== Homo sapiens PRPF4B – PRP4 pre-mRNA processing factor 4 homolog B (Yeast), isoform CRA_a ==

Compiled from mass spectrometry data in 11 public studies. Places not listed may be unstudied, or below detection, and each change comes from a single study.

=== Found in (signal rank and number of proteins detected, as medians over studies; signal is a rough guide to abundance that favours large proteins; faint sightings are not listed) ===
NALM-6 cells [no. 620 of 8100 (1 study)]
LM2 cells [no. 660 of 7400 (1 study)]
T2 cells [no. 1300 of 4700 (1 study)]
coronary artery smooth muscle cells [no. 2200 of 4000 (1 study)]
143B cells [no. 2500 of 4500 (1 study)]
brain microvascular endothelial cells [no. 2700 of 5100 (2 studies, 2600 to 2900)]
osteosarcoma cells [no. 3600 of 7100 (1 study)]
craniopharyngioma [no. 3100 of 5300 (1 study)]
giant cell tumor of bone cells [no. 3900 of 7000 (1 study)]
osteoblasts [no. 4300 of 7100 (1 study)]
bone marrow mesenchymal stem cells [no. 4300 of 7100 (1 study)]

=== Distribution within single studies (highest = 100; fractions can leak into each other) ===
HCC2157 cells 100, HCC1599 cells 47, MDA-MB-453 cells 32, BT-549 cells 32, down to MDA-MB-231 cells 25

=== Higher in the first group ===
Plasmax vs DMEM culture medium [human CRL-1620 brain cancer cells]: quantified only in Plasmax (n=3)
Plasmax vs EMEM culture medium [human CRL-1620 brain cancer cells]: quantified only in Plasmax (n=3)